# 5567351 – Disease resistance R13L4/SHOC-2-like LRR domain-containing protein in Aedes aegypti [A0A6I8TZ05]

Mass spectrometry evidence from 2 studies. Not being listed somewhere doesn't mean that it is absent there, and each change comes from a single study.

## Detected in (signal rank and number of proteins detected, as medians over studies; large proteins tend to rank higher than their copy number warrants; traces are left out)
  testis (Aedes aegypti with Wolbachia pipientis) [#360 of 2400 (1 study)]
  embryo (Aedes aegypti with Wolbachia pipientis) [#490 of 1000 (1 study)]
  Aag-2 cells (Aedes aegypti with Chikungunya virus) [#650 of 1300 (1 study)]
  Aag-2 cells [#830 of 1400 (1 study)]

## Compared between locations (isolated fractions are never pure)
  early embryo vs testis, in Aedes aegypti: 2.1x lower (n=3)